# Cytochrome P450 2J3 isoform X1 (LOC101830700), Mesocricetus auratus [A0A1U7QTF5]

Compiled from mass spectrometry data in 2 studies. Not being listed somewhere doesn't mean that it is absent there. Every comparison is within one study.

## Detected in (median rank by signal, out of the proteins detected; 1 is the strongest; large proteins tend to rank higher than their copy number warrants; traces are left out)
- inferior colliculus  rank 3100 of 5000 (1 study)
- BHK-21 cells  rank 4700 of 7000 (1 study)

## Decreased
- hamster BHK-21 fibroblast cells; 4 °C cold exposure vs 37 °C: 1.6x (n=4)